THBD (Thrombomodulin), Homo sapiens

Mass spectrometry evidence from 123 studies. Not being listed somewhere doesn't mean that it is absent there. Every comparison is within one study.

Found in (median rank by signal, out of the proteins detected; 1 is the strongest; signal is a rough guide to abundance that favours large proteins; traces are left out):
- urine [rank 470 of 1300 (8 studies, middle half 400 to 500)]
- SCaBER cells [rank 1100 of 5400 (1 study)]
- soleus muscle [rank 1100 of 5800 (1 study)]
- SK-MEL-239 cells [rank 1100 of 4700 (1 study)]
- choroid plexus organoids [rank 1600 of 6300 (1 study)]
- CuFi-5 cells [rank 1300 of 3700 (1 study)]
- ECRF24 cells [rank 1300 of 3300 (1 study)]
- thoracic aorta [rank 1900 of 6800 (1 study)]
- Hs 766T cells [rank 1300 of 2400 (2 studies, 1000 to 1500)]
- organotypic epidermis [rank 2200 of 6700 (1 study)]
- skin [rank 2000 of 5200 (3 studies, 1900 to 3400)]
- EA.hy926 cells [rank 2500 of 7900 (2 studies, 1700 to 3200)]
- induced hepatocytes [rank 2300 of 5900 (1 study)]
- OCI-AML3 cells [rank 2000 of 4200 (2 studies, 1900 to 2200)]
- lung [rank 1800 of 3400 (5 studies, 780 to 3200)]
- iPSC-derived macrophages [rank 2700 of 7200 (2 studies, 2400 to 3000)]
- A431 cells [rank 2500 of 6200 (2 studies, 1300 to 3700)]
- THP-1 macrophages [rank 1800 of 3100 (3 studies, 490 to 3000)]
- placental villi (Homo sapiens with Zika virus) [rank 1900 of 3200 (1 study)]
- AsPC-1 cells [rank 2700 of 6700 (1 study)]
- BxPC-3 cells [rank 1600 of 2400 (1 study)]
- A431/CCKBR cells [rank 2100 of 3500 (1 study)]
- placental villi [rank 2000 of 3200 (1 study)]
- THP-1 cells (Homo sapiens with Semliki Forest virus) [rank 2500 of 4900 (1 study)]
- SK-OV-3 cells [rank 2500 of 4800 (1 study)]
- THP-1 cells [rank 2800 of 6100 (8 studies, middle half 2700 to 3500)]
- skin organoid epidermis [rank 3100 of 7100 (1 study)]
- intracellular in epithelial cells (Pseudomonas aeruginosa with Homo sapiens) [rank 2500 of 4200 (1 study)]
- THP-1 macrophages (Homo sapiens with Vaccinia virus) [rank 3200 of 7200 (1 study)]
- lung microvascular endothelial cells [rank 2700 of 4600 (1 study)]
- QH cells [rank 2400 of 3500 (1 study)]
- aortic endothelial cells [rank 3200 of 6100 (2 studies, 2400 to 3900)]
- iPSC-derived endothelial cells [rank 3300 of 6700 (1 study)]
- coronary artery endothelial cells [rank 2800 of 4800 (1 study)]
- EBC-1 cells [rank 2900 of 5000 (2 studies, 1400 to 4400)]
- MCF10A cells [rank 3100 of 4700 (2 studies, 2000 to 4100)]
- AML cells [rank 3400 of 5700 (1 study)]
- SW1990 cells [rank 3800 of 7000 (1 study)]
- MDA-MB-231 cells [rank 4300 of 8500 (6 studies, 1600 to 5900)]
- N/TERT-1 keratinocytes [rank 3900 of 6900 (1 study)]
- blood outgrowth endothelial cells [rank 4400 of 8300 (1 study)]
- HaCaT cells (Homo sapiens with Human alphaherpesvirus 1) [rank 4100 of 6600 (1 study)]
- LM2 cells [rank 4300 of 7400 (1 study)]
- bronchial epithelial cells (Homo sapiens with Severe acute respiratory syndrome-related coronavirus) [rank 3700 of 5400 (1 study)]
- right atrium [rank 3700 of 5300 (1 study)]
- synovial membrane [rank 4200 of 7000 (1 study)]
- DKFZ-BT66 cells [rank 3900 of 5700 (1 study)]
- gastric cancer cell lines [rank 4500 of 7500 (1 study)]
- HaCaT cells [rank 4300 of 6600 (1 study)]
- cardiac endothelial cells [rank 5000 of 8400 (1 study)]
- endothelial colony forming cells [rank 5100 of 8300 (1 study)]
- placenta barrier model [rank 4800 of 7000 (1 study)]
- lung endothelial cells [rank 5400 of 8500 (1 study)]
- kidney endothelial cells [rank 5900 of 8500 (1 study)]
- head and neck squamous cell carcinoma tumor [rank 6400 of 9200 (1 study)]

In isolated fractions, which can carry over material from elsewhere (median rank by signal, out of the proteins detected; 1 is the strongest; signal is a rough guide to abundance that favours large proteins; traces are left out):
- THP-1 cells, cell surface [rank 79 of 540 (1 study)]
- N/TERT keratinocytes, cell surface [rank 210 of 2800 (1 study)]
- MDA-MB-231 cells, cell surface [rank 99 of 450 (1 study)]
- HaCaT cells, cell surface [rank 160 of 1100 (1 study)]
- monocytes, cell surface [rank 130 of 500 (1 study)]
- MDA-MB-231 cells, extracellular vesicles [rank 450 of 2100 (1 study)]
- PANC-1 cells, extracellular vesicles [rank 560 of 2500 (1 study)]
- pancreatic cancer cell lines, cell surface [rank 960 of 3600 (1 study)]
- MDA-MB-231 cells, membranes [rank 1200 of 4300 (1 study)]
- A549 cells, late endosomes (Homo sapiens with Influenza A virus) [rank 1900 of 7200 (1 study)]

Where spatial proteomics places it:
- plasma membrane [SGBS preadipocytes, THP-1 cells, A549 cells]

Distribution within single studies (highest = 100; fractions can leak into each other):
- thyroid cancer cells 100, upper aerodigestive tract cancer cell lines 30, urinary tract cancer cells 15, pancreas cancer cell lines 12, down to soft tissue cancer cell lines 2
- LCC2 cells 100, MCF7 cells 72, HCC70 cells 53, BT-549 cells 47, down to HCC1569 cells 29
- MCF7 cells 100, SUM149PT cells 75, HCC1419 cells 39, HCC38 cells 33, down to T47D cells 23
- THP-1 cells 100, SIG-M5 cells 25, ML-2 cells 24, OCI-AML3 cells 21, down to MV4-11 cells 9
- AsPC-1 cells 100, SW1990 cells 48, Panc 10.05 cells 30, HPAC cells 12
- fractions of MDA-MB-231 cells: small extracellular vesicles 100, large extracellular vesicles 25, motile vesicles 24, blebbisomes 22

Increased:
- human 1BR3-hTERT immortalized fibroblasts; 6 Gy irradiation (48 h) vs untreated, in PBRM1 knockout cells: 5.3x (n=2)
- human A549 lung adenocarcinoma cells; dexamethasone (1 µM, 48 h) vs untreated: 5.5x (n=4)
- human acute myeloid leukaemia cells; TGS1 knockdown vs control shRNA: 6x (n=3)
- primary normal human bronchial epithelial cells (NHBE) grown in culture; DZNep vs vehicle, mock-infected: 2.3x (n=6)
- primary normal human bronchial epithelial cells (NHBE) grown in culture; SARS-CoV infection vs mock, both vehicle-treated: 1.8x (n=6)
- secreted proteins in conditioned medium of cultured human cells; STM METTL3 inhibitor vs DMSO: 1.3x (n=4)
- human Hap1 cells; chloroquine vs untreated: 6.9x (n=2)
- human HepG2 cells; simvastatin (25 µM, 48 h) vs vehicle control: quantified only in simvastatin (n=3, technical repeats)
- induced hepatocytes differentiated from human iPSCs in culture vs human induced pluripotent stem cells; induced hepatocytes vs iPSCs, both control: quantified only in iHep control (n=5)
- human iPSC-derived endothelial cells vs human induced pluripotent stem cells; iPSC-derived endothelial cells (day 21) vs undifferentiated iPSCs: quantified only in iEC (n=3)
- human induced pluripotent stem cells differentiated into keratinocytes in culture; day 17 of differentiation vs day 0: quantified only in Day 17 (n=5)
- human induced pluripotent stem cells differentiated into keratinocytes in culture; passage 0 vs day 17 of differentiation: 5.2x (n=5)
- human JMSU1 bladder cancer cells; erdafitinib-resistant vs parental: quantified only in resistant (n=3)
- membrane proteins from human lung adenocarcinoma cell lines; CL1-5 cell line vs CL1-0 cell line: quantified only in CL1-5 (n=3)
- primary non-small cell lung tumours from patients; squamous cell carcinoma vs adenocarcinoma: 3.2x (n=24)
- human MDA-MB-231 breast cancer cells; palbociclib (7 days) vs DMSO, in serum-containing medium: 3.9x (n=2)
- human MDA-MB-231 breast cancer cells; palbociclib (7 days) vs DMSO, serum-free medium for the last 24 h: 2.8x (n=3)
- human MDA-MB-231 triple-negative breast cancer cells; TR-57 (150 nM, 48 h) vs DMSO vehicle: 2.8x (n=11)
- human MEG-01 megakaryoblastic cells; wild-type FLI1 overexpression vs empty vector: 2.6x (n=4)
- mitochondria isolated from COX4I1-knockout human MOLM-13 leukemia cells; wild-type COX4I1 cDNA vs empty vector: 1.5x (n=3)
- primary human monocyte-derived macrophages differentiated in vitro from blood CD14+ monocytes; M2a (M-CSF, then IL-4 and IL-13) vs M1 (GM-CSF, then LPS and IFN-γ): quantified only in M2a (n=4)
- primary human monocyte-derived macrophages differentiated in vitro from blood CD14+ monocytes; M2c (M-CSF, then IL-10) vs M1 (GM-CSF, then LPS and IFN-γ): quantified only in M2c (n=4)
- human NB4 promyelocytic leukemia cells differentiated with ATRA for 7 days; SKAP2 knockout vs wild type: 2.2x (n=3)
- human OCI-AML3 acute myeloid leukemia cells with doxycycline-induced sgRNA expression; ALAS1 sgRNA vs scrambled sgRNA, 6 days after doxycycline: 1.5x (n=4)
- small extracellular vesicles from human triple-negative breast cancer cells; chloroquine vs untreated: 1.4x (n=3)
- human umbilical vein endothelial cells (HUVEC) cultured under flow or static conditions; laminar shear stress vs static: 3.1x (n=4)

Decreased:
- human A431 epidermoid carcinoma cells; gefitinib (24 h) vs untreated, both with control siRNA: 1.5x (n=3)
- human A431 epidermoid carcinoma cells; gefitinib (48 h) vs untreated, both with control siRNA: 2.4x (n=3)
- human A431 epidermoid carcinoma cells; gefitinib (48 h) vs untreated, both with BCL6 siRNA: 1.4x (n=3)
- human stem cell-derived lung alveolar type II epithelial cells; nsp15 K290A EndoU mutant vs wild-type SARS-CoV-2 (72 h): 2.4x (n=3)
- surgically resected breast tissue from patients with triple-negative breast cancer; triple-negative breast tumor vs matched adjacent non-tumor tissue: 3.2x (n=9)
- cell surface-enriched proteins from primary human CD14+ monocytes cultured overnight; IFNα2a vs untreated: 6.1x (n=5)
- human induced pluripotent stem cells 201B7 vs human dermal fibroblasts HDF1388 in culture; iPSC 201B7 vs parental dermal fibroblasts: quantified only in Fibroblasts (n=3)
- lung tissue of non-small cell lung cancer patients; lung tumor vs normal tumor-adjacent tissue: 4.6x (n=25)
- human MDA-MB-231BR breast cancer cells; Plasmax vs DMEM culture medium: quantified only in DMEM (n=3)
- in vitro polarized macrophages derived from blood monocytes of healthy donors; M1 polarization (LPS + IFN-gamma) vs M2 polarization (IL-4 + IL-13): quantified only in M2 macrophages (n=3)
- primary human myotubes differentiated in culture from skeletal muscle myoblasts in serum-free medium; day 10 vs day 1 of differentiation, with IGF1: 2.2x (n=4)
- human OE33 oesophageal adenocarcinoma cells; radioresistant OE33R vs parental radiosensitive OE33P: 2x (n=4)
- human SUM159 breast cancer cells; MZ1-resistant vs parental: 2.4x (n=4)
- urine of adult people; CKD stage 3 vs healthy controls: 5.9x (n=6)
- urine of adult people; CKD stage 5 vs healthy controls: 13x (n=6)
- urine of adult people; CKD stage 5 vs CKD stage 1: 4x (n=9)
- urine of human adults; Crohn's disease vs healthy controls: 2.1x (n=50)

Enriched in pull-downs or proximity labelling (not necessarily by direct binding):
- streptavidin pull-downs of biotinylated proteins from CD9-knockout human A549 lung epithelial cells; CD9-TurboID vs cytosolic TurboID, 60 min biotin: quantified only in CD9 uninfected 60 min (n=3)
- streptavidin pull-downs of biotinylated proteins from CD9-knockout human A549 lung epithelial cells; CD9-TurboID vs cytosolic TurboID, 240 min biotin: quantified only in CD9 uninfected 240 min (n=3)
- StcE E447D mucin pull-downs from human Capan-2 pancreatic cancer cell lysate vs human Capan-2 pancreatic cancer cell lysate; StcE E447D pull-down vs unenriched lysate: 15x (n=3)
- cell surface of human 293T cells; biotinylated glycoproteins vs non-biotinylated background, TECPR2 mutant cells: quantified only in MUT surface (n=4)

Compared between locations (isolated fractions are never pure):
- Homo sapiens; blood outgrowth endothelial cells vs umbilical vein endothelial cells, both untreated: 4.7x higher (n=3)
- extracellular vesicles from human MDA-MB-231 breast cancer cells; MoVes vs small EVs: 3.9x lower (n=3)

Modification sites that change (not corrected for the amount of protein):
- K553 ubiquitylation (GlyGly on lysine) (P07204): left atrial appendage tissue of patients undergoing cardiac valve surgery; atrial fibrillation vs sinus rhythm: 1.8x higher (n=3)
- T568 phosphorylation (P07204): human ML-1 cells; 10% serum (10 min) vs untreated: 3.5x lower (n=4)